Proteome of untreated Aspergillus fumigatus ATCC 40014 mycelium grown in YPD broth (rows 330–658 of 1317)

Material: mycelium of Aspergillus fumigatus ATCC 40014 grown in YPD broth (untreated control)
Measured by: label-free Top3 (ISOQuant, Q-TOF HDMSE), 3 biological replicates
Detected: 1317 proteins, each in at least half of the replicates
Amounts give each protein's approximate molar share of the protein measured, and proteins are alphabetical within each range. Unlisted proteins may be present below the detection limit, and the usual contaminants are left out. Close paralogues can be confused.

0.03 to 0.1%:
Putative aconitate hydratase, mitochondrial (acoB)
Adenylate kinase (adk1)
CCT-beta (AFUA_1G01740)
Phospho-2-dehydro-3-deoxyheptonate aldolase (AFUA_1G02110)
Glycerol-3-phosphate dehydrogenase (AFUA_1G02150)
Arp2/3 complex 34 kDa subunit (AFUA_1G02670)
6-phosphogluconolactonase (AFUA_1G02980)
Proliferating cell nuclear antigen (AFUA_1G04900)
Protein phosphotase 2a 65kd regulatory sububit (AFUA_1G05610)
phenylalanine--tRNA ligase (AFUA_1G05620)
Chalcone isomerase domain-containing protein (AFUA_1G06110)
Proteasome regulatory particle subunit Rpt5_ putative (AFUA_1G06170)
Phosphoacetylglucosamine mutase (AFUA_1G06210)
Riboflavin synthase (AFUA_1G06240)
Proteasome regulatory particle subunit (RpnF)_ putative (AFUA_1G06300)
T-complex protein 1 subunit eta (AFUA_1G06710)
Importin beta-3 subunit_ putative (AFUA_1G06790)
Chorismate synthase (AFUA_1G06940)
YAG7-like dimerisation domain-containing protein (AFUA_1G07280)
26S proteasome regulatory particle subunit Rpn8_ putative (AFUA_1G07540)
guanylate kinase (AFUA_1G08840)
methionine--tRNA ligase (AFUA_1G09010)
Dynein light chain (Tctex1)_ putative (AFUA_1G09550)
Mitochondrial 2-oxodicarboxylate carrier protein_ putative (AFUA_1G09660)
Stomatin family protein (AFUA_1G09780)
Eukaryotic translation initiation factor 3 subunit H (AFUA_1G09970)
RNase L inhibitor of the ABC superfamily_ putative (AFUA_1G10310)
Aminomethyltransferase (AFUA_1G10780)
V-type proton ATPase subunit C (AFUA_1G10810)
Adenylyl-sulfate kinase (AFUA_1G10820)
Coatomer subunit beta (AFUA_1G10970)
Cell wall biogenesis protein phosphatase Ssd1_ putative (AFUA_1G11420)
glucan 1_3-beta-glucosidase (AFUA_1G11460)
Uncharacterized protein (AFUA_1G11480)
Mitochondrial import receptor subunit tom22 (AFUA_1G11860)
NADH:ubiquinone reductase (non-electrogenic) (AFUA_1G11960)
Mitochondrial hypoxia responsive domain protein (AFUA_1G12250)
Adenylyl cyclase-associated protein (AFUA_1G12760)
Multifunctional tryptophan biosynthesis protein (AFUA_1G13090)
G-protein complex alpha subunit GpaA/FadA (AFUA_1G13140)
Prohibitin (AFUA_1G13470)
Cytochrome b-c1 complex subunit 8 (AFUA_1G13480)
isoleucine--tRNA ligase (AFUA_1G13710)
Nuclear segregation protein (Bfr1)_ putative (AFUA_1G14120)
Endoplasmic reticulum transmembrane protein (AFUA_1G14780)
Heat shock protein Hsp98/Hsp104/ClpA_ putative (AFUA_1G15270)
Adenylosuccinate synthetase (AFUA_1G15450)
Importin beta-1 subunit (AFUA_1G15720)
3-isopropylmalate dehydrogenase (AFUA_1G15780)
Glutathione reductase (AFUA_1G15960)
Mitochondrial F1F0-ATP synthase g subunit_ putative (AFUA_1G16280)
Aldehyde dehydrogenase_ putative (AFUA_2G00720)
S-(hydroxymethyl)glutathione dehydrogenase (AFUA_2G01040)
Mitochondrial outer membrane translocase receptor (TOM70)_ putative (AFUA_2G01660)
Hsp70 chaperone (BiP)_ putative (AFUA_2G02320)
Coatomer subunit gamma (AFUA_2G02560)
aspartate--tRNA ligase (AFUA_2G02590)
Mitochondrial inner membrane AAA protease Yta12_ putative (AFUA_2G02680)
KH domain RNA-binding protein (AFUA_2G02780)
RNA binding effector protein Scp160_ putative (AFUA_2G04700)
Eukaryotic peptide chain release factor GTP-binding subunit (AFUA_2G04820)
Alternative oxidase (AFUA_2G05060)
Small nuclear ribonucleoprotein Sm D1 (AFUA_2G05110)
Mitochondrial F1F0 ATP synthase subunit F (Atp17)_ putative (AFUA_2G05510)
Actin cortical patch component_ putative (AFUA_2G06040)
glutamate-5-semialdehyde dehydrogenase (AFUA_2G07350)
Actin-bundling protein Sac6_ putative (AFUA_2G07420)
Serine hydroxymethyltransferase (AFUA_2G07810)
Prohibitin (AFUA_2G09090)
NADH-ubiquinone dehydrogenase 24 kDa subunit_ putative (AFUA_2G09130)
Eukaryotic translation initiation factor subunit eIF-4F_ putative (AFUA_2G09490)
Oxidoreductase_ 2-nitropropane dioxygenase family_ putative (AFUA_2G09850)
Mitochondrial ribosomal protein MRP51 (AFUA_2G10290)
NADH-ubiquinone oxidoreductase 299 kDa subunit_ putative (AFUA_2G10600)
Coatomer subunit beta' (AFUA_2G10610)
3-isopropylmalate dehydratase (AFUA_2G11260)
Orotate phosphoribosyltransferase (AFUA_2G11290)
Proteasome component Pup2_ putative (AFUA_2G11440)
BAR domain protein (AFUA_2G11475)
Adenylosuccinate lyase (AFUA_2G11940)
Vesicular-fusion protein sec17 (AFUA_2G12870)
GrpE protein homolog (AFUA_2G13040)
Vacuolar proton pump subunit B (AFUA_2G13240)
Aminotransferase family protein (LolT)_ putative (AFUA_2G13295)
Calcium/calmodulin-dependent protein kinase_ putative (AFUA_2G13680)
NADH-ubiquinone oxidoreductase 49 kDa subunit_ putative (AFUA_2G13710)
Histone H4 (AFUA_2G13860)
arginine--tRNA ligase (AFUA_2G14030)
Eukaryotic translation initiation factor 3 subunit D (AFUA_2G14670)
Thioredoxin_ putative (AFUA_2G14960)
Tubulin alpha chain (AFUA_2G14990)
Sorbitol/xylulose reductase Sou1-like_ putative (AFUA_2G15430)
Sulfite reductase_ putative (AFUA_2G15590)
E1 ubiquitin-activating enzyme (AFUA_2G15760)
Phytanoyl-CoA dioxygenase family protein (AFUA_2G15850)
Importin beta-5 subunit_ putative (AFUA_2G15870)
Cofactor for methionyl-and glutamyl-tRNA synthetases_ putative (AFUA_2G15940)
T-complex protein 1 subunit alpha (AFUA_2G16020)
Importin subunit alpha (AFUA_2G16090)
Translocon-associated protein_ alpha subunit_ putative (AFUA_2G16120)
Phospholipase (AFUA_2G16520)
Actin monomer binding protein_ putative (AFUA_2G16920)
PT repeat family protein (AFUA_2G17000)
ABM domain-containing protein (AFUA_3G00350)
FAD-dependent oxygenase_ putative (AFUA_3G00840)
UPF0619 GPI-anchored membrane protein AFUA_3G00880 (AFUA_3G00880)
Uncharacterized protein (AFUA_3G02430)
enoyl-[acyl-carrier-protein] reductase (AFUA_3G03330)
E2 ubiquitin-conjugating enzyme (AFUA_3G06030)
Proteasome regulatory particle subunit (RpnE)_ putative (AFUA_3G06610)
Ran GTPase activating protein 1 (RNA1 protein) (AFUA_3G07680)
Arginosuccinase (AFUA_3G07790)
T-complex protein 1 subunit delta (AFUA_3G07830)
Cell wall protein_ putative (AFUA_3G08110)
aspartyl aminopeptidase (AFUA_3G08290)
Mitochondrial phosphate carrier protein_ putative (AFUA_3G08430)
Glucose-6-phosphate 1-dehydrogenase (AFUA_3G08470)
Glycine-rich RNA-binding protein_ putative (AFUA_3G08580)
Translational initiation factor 2 beta (AFUA_3G08600)
Altered inheritance of mitochondria protein 24_ mitochondrial (AFUA_3G08610)
C1 tetrahydrofolate synthase_ putative (AFUA_3G08650)
Coatomer subunit alpha (AFUA_3G08840)
Proteasome regulatory particle subunit (RpnL)_ putative (AFUA_3G08940)
threonine synthase (AFUA_3G08980)
T-complex protein 1 subunit zeta (AFUA_3G09590)
Nucleolar protein 56 (AFUA_3G09600)
Phosphatidylinositol transporter_ putative (AFUA_3G09910)
Acetolactate synthase (AFUA_3G10310)
Mitochondrial F1F0 ATP synthase subunit Atp14_ putative (AFUA_3G10630)
Proteasome component Prs2_ putative (AFUA_3G11300)
Proteasome regulatory particle subunit Rpt3_ putative (AFUA_3G11390)
Arginase (AFUA_3G11430)
RNA polymerase II degradation factor 1 (AFUA_3G11740)
Microtubule associated protein EB1_ putative (AFUA_3G11860)
Trehalose synthase (Ccg-9)_ putative (AFUA_3G12100)
Glutathione peroxidase (AFUA_3G12270)
UDP-galactopyranose mutase (AFUA_3G12690)
T-complex protein 1 subunit gamma (AFUA_3G13030)
Ribose-phosphate pyrophosphokinase (AFUA_3G13380)
V-type proton ATPase subunit (AFUA_3G13390)
Stomatin family protein (AFUA_3G13440)
Amine oxidase (AFUA_3G14590)
Aryl-alcohol dehydrogenase_ putative (AFUA_4G00610)
WW domain protein (AFUA_4G03322)
nitric oxide dioxygenase (AFUA_4G03410)
Ribosome associated DnaJ chaperone Zuotin_ putative (AFUA_4G03650)
ferric-chelate reductase (NADPH) (AFUA_4G03940)
Xanthine-guanine phosphoribosyl transferase Xpt1_ putative (AFUA_4G04550)
Mitochondrial outer membrane protein (Sam50)_ putative (AFUA_4G04620)
Proteasome regulatory particle subunit Rpt6_ putative (AFUA_4G04660)
NADH-ubiquinone oxidoreductase subunit B_ putative (AFUA_4G05860)
Branched-chain-amino-acid aminotransferase (AFUA_4G06160)
Mitochondrial acetolactate synthase small subunit_ putative (AFUA_4G07210)
Proteasome component Pup3_ putative (AFUA_4G07420)
Proteasome subunit beta (AFUA_4G07510)
Aldehyde dehydrogenase_ putative (AFUA_4G08600)
Short chain dehydrogenase_ putative (AFUA_4G08710)
Glucose-6-phosphate 1-epimerase (AFUA_4G08880)
Aminopeptidase (AFUA_4G09030)
Synaptobrevin homolog YKT6 (AFUA_4G09520)
CCT-theta (AFUA_4G09740)
Calmodulin (AFUA_4G10050)
Transcription factor RfeF_ putative (AFUA_4G10200)
Acetyl-coenzyme A synthetase (AFUA_4G11080)
Aha1 domain family (AFUA_4G11330)
Ubiquinol-cytochrome c reductase complex 17 kd protein (AFUA_4G11390)
Aminotransferase_ classes I and II_ putative (AFUA_4G11460)
Transmembrane protein 69 (AFUA_4G11550)
Phosphatidyl synthase (AFUA_4G11720)
Anthranilate phosphoribosyltransferase_ putative (AFUA_4G11980)
Calnexin homolog (AFUA_4G12850)
methylmalonate-semialdehyde dehydrogenase (CoA acylating) (AFUA_4G12870)
histidine--tRNA ligase (AFUA_4G12920)
Thioredoxin reductase (AFUA_4G12990)
Aldehyde dehydrogenase (AFUA_4G13500)
threonine--tRNA ligase (AFUA_4G13700)
Hsp70 family protein (AFUA_4G14040)
Glutathione S-transferase_ putative (AFUA_4G14380)
Uncharacterized protein (AFUA_5G00650)
GNAT family acetyltransferase_ putative (AFUA_5G00720)
H /K ATPase alpha subunit_ putative (AFUA_5G00730)
Uncharacterized protein (AFUA_5G00740)
Allergen_ putative (AFUA_5G01440)
Proteasome component Pre6_ putative (AFUA_5G02150)
Cysteine synthase (O-acetylserine (Thiol)-lyase) (Csase) (AFUA_5G02180)
V-type proton ATPase catalytic subunit A (AFUA_5G02370)
phosphoribosylformylglycinamidine synthase (AFUA_5G02720)
Cyclase (AFUA_5G02850)
NAP family protein (AFUA_5G02910)
Uracil-DNA glycosylase (AFUA_5G03520)
glutamate--tRNA ligase (AFUA_5G03560)
WW domain protein (AFUA_5G03750)
NTF2 and RRM domain protein (AFUA_5G04160)
Mitochondrial DNA replication protein (Yhm2)_ putative (AFUA_5G04220)
Homocysteine synthase CysD (AFUA_5G04250)
serine--tRNA ligase (AFUA_5G05490)
phosphoglycerate dehydrogenase (AFUA_5G05500)
Peptide chain release factor eRF/aRF_ subunit 1 (AFUA_5G05680)
UV excision repair protein RAD23 (AFUA_5G06040)
Acyl-CoA dehydrogenase family protein (AFUA_5G06500)
NADH dehydrogenase [ubiquinone] 1 alpha subcomplex subunit (AFUA_5G06540)
NAD binding Rossmann fold oxidoreductase_ putative (AFUA_5G07000)
SsDNA binding protein_ putative (AFUA_5G07890)
D-xylose reductase (AFUA_5G08290)
Septin AspA_ putative (AFUA_5G08540)
NADH-ubiquinone oxidoreductase 9.5 kDa subunit_ putative (AFUA_5G08980)
Probable endonuclease LCL3 (AFUA_5G09250)
Carbonyl reductase_ putative (AFUA_5G09400)
Succinate dehydrogenase cytochrome b560 subunit (AFUA_5G09680)
S-formylglutathione hydrolase (AFUA_5G09860)
Molybdopterin binding domain protein (AFUA_5G11210)
Oxidoreductase_ short chain dehydrogenase/reductase family (AFUA_5G11240)
D-amino acid oxidase (AFUA_5G11290)
Rho-gdp dissociation inhibitor (AFUA_5G11380)
Actin-related protein 3 (AFUA_5G11560)
mRNA export factor Mlo3_ putative (AFUA_5G13870)
Hsp90 binding co-chaperone (Sba1)_ putative (AFUA_5G13920)
Carboxypeptidase (AFUA_6G00310)
ATP synthase subunit E_ putative (AFUA_6G02090)
Phosphotransferase (AFUA_6G02230)
40S ribosomal protein S30 (AFUA_6G02450)
Uncharacterized protein (AFUA_6G02830)
Mitochondrial pyruvate carrier (AFUA_6G02970)
Malate synthase (AFUA_6G03540)
2-methylcitrate dehydratase_ putative (AFUA_6G03730)
NADH-ubiquinone oxidoreductase B14 subunit_ putative (AFUA_6G04620)
Bifunctional purine biosynthetic protein Ade1_ putative (AFUA_6G04730)
phosphoserine transaminase (AFUA_6G04970)
Mitochondrial import receptor subunit (Tom40)_ putative (AFUA_6G05110)
Glycogen synthase kinase (Skp1)_ putative (AFUA_6G05120)
Transcriptional repressor TupA/RocA_ putative (AFUA_6G05150)
6_7-dimethyl-8-ribityllumazine synthase (AFUA_6G06345)
Proteasome component Prs3_ putative (AFUA_6G06440)
Proteasome regulatory particle subunit Rpt4_ putative (AFUA_6G06780)
Isocitrate dehydrogenase LysB (AFUA_6G07390)
T-complex protein 1 subunit epsilon (AFUA_6G07540)
GDP-mannose pyrophosphorylase A (AFUA_6G07620)
Lysine--tRNA ligase (AFUA_6G07640)
Proteasome regulatory particle subunit (RpnG)_ putative (AFUA_6G07760)
DNA-directed RNA polymerase subunit beta (AFUA_6G08300)
M protein repeat protein (AFUA_6G08660)
S-methyl-5'-thioadenosine phosphorylase (AFUA_6G08720)
Proteasome subunit alpha type (AFUA_6G08960)
Importin beta-4 subunit_ putative (AFUA_6G09990)
Thioredoxin_ putative (AFUA_6G10300)
Uncharacterized protein (AFUA_6G10450)
Bifunctional pyrimidine biosynthesis protein (PyrABCN)_ putative (AFUA_6G11310)
Formyltetrahydrofolate deformylase_ putative (AFUA_6G11620)
NADH-ubiquinone oxidoreductase 213 kDa subunit (AFUA_6G12280)
RNP domain protein (AFUA_6G12300)
NGG1 interacting factor Nif3_ putative (AFUA_6G12480)
AhpC/TSA family protein (AFUA_6G12500)
anthranilate synthase (AFUA_6G12580)
leucine--tRNA ligase (AFUA_6G12630)
HIT domain protein (AFUA_6G12680)
RNA binding protein_ putative (AFUA_6G13330)
MFS peptide transporter Ptr2_ putative (AFUA_7G01490)
Membrane bound C2 domain protein (Vp115)_ putative (AFUA_7G01840)
adenine phosphoribosyltransferase (AFUA_7G02310)
L-PSP endoribonuclease family protein (Hmf1)_ putative (AFUA_7G02340)
Uridylate kinase (AFUA_7G03990)
Large ribosomal subunit protein mL50 (AFUA_7G04090)
sphingolipid C(9)-methyltransferase (AFUA_7G04190)
Fumarate reductase (AFUA_7G05070)
Mitochondrial carrier protein_ putative (AFUA_7G05220)
Transformer-SR ribonucleoprotein_ putative (AFUA_7G05260)
Septin AspB (AFUA_7G05370)
Proteasome subunit alpha type (AFUA_7G05870)
Acyl-CoA desaturase (AFUA_7G05920)
Cytokinesis EF-hand protein Cdc4_ putative (AFUA_7G05950)
Actin binding protein_ putative (AFUA_8G02850)
NADH-ubiquinone oxidoreductase 178 kDa subunit_ putative (AFUA_8G04320)
Casein kinase II subunit alpha (AFUA_8G04810)
Uncharacterized protein (AFUA_8G05600)
Uncharacterized protein (AFUA_8G06070)
Cytochrome c oxidase subunit 1 (AFUA_m0420)
NADH-ubiquinone oxidoreductase chain 2 (AFUA_m0530)
Altered inheritance of mitochondria protein 41 (AIM41)
Probable Xaa-Pro aminopeptidase P (ampp)
Pentafunctional AROM polypeptide (aroM)
3-hydroxyanthranilate 3,4-dioxygenase 1 (bna1-1)
F-actin-capping protein subunit beta (cap2)
Metacaspase-1A (casA)
H/ACA ribonucleoprotein complex subunit cbf5 (cbf5)
NADH-cytochrome b5 reductase 1 (cbr1)
Pre-mRNA-splicing factor cef1 (cef1)
GPI-anchored hemophore cfmA (cfmA)
NADPH--cytochrome P450 reductase (cprA)
Crh-like protein 5 (crh5)
Isocyanide synthase-NRPS hybrid crmA (crmA)
Sterol 14-alpha demethylase cyp51B (cyp51B)
ATP-dependent RNA helicase ded1 (ded1)
Acetyl-CoA acetyltransferase erg10A, mitochondrial (erg10A)
Farnesyl pyrophosphate synthase erg20 (erg20)
FK506-binding protein 4 (fpr4)
ATP-grasp enzyme fsqD (fsqD)
6-hydroxytryprostatin B O-methyltransferase (ftmMT)
1,3-beta-glucanosyltransferase gel1 (gel1)
1,3-beta-glucanosyltransferase gel4 (gel4)
ATPase get3 (get3)
Eukaryotic translation initiation factor 3 subunit J (hcr1)
Dihydroxy-acid dehydratase ilvC, mitochondrial (ilvC)
Eukaryotic translation initiation factor 3 subunit E (int6)
Methylthioribulose-1-phosphate dehydratase (mde1)
Sulfate adenylyltransferase (met3)
Mitochondrial intermembrane space import and assembly protein 40 (mia40)
MICOS complex subunit mic60 (mic60)
Mannose-1-phosphate guanyltransferase (mpg1)
Mitogen-activated protein kinase mpkA (mpkA)
Nucleolar protein 58 (nop58)
ATP-dependent 6-phosphofructokinase (pfkA)
cAMP-dependent protein kinase regulatory subunit (pkaR)
Eukaryotic translation initiation factor 3 subunit B (prt1)
Protein phosphatase 2C homolog 2 (ptcB)
Small ribosomal subunit protein mS23 (rsm25)
RuvB-like helicase 2 (rvb2)
E3 ubiquitin ligase complex SCF subunit sconC (sconC)
Protein transport protein sec23 (sec23)
Protein transport protein sec31 (sec31)
Phosphatidylinositol transfer protein sfh5 (sfh5)
Heat-shock protein cognate (HSC) co-chaperone sgt12 (sgt12)
ATP-dependent RNA helicase sub2 (sub2)
Secreted beta-glucosidase sun1 (sun1)
Eukaryotic translation initiation factor 3 subunit A (tif32)
Eukaryotic translation initiation factor 3 subunit I (tif34)
Eukaryotic translation initiation factor 3 subunit G (tif35)
Eukaryotic translation initiation factor 6 (TIF6)
Mitochondrial import inner membrane translocase subunit tim9 (tim9)
Probable NAD(P)H-dependent D-xylose reductase xyl1 (xyl1)